**acsA, Acetyl-coenzyme A synthetase in Bordetella pertussis [Q7VW58]**

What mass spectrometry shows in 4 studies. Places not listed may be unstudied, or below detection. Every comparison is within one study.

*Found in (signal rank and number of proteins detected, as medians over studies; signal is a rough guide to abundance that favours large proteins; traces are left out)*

- cultured cells | rank 310 of 1500 (4 studies, 230 to 730)

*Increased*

- Bordetella pertussis Tohama I cultured in Steiner-Scholte medium; hfq deletion vs wild type, both in iron-replete medium: 1.6× (n=4)
- Bordetella pertussis Tohama I cultured in Steiner-Scholte medium; hfq deletion vs wild type, both in iron-depleted medium: 1.5× (n=4)

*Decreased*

- Bordetella pertussis Tohama I bacterial cells grown in Stainer-Scholte medium; JN1 rplN 5'-UTR mutant vs wild type: 1.7× (n=3)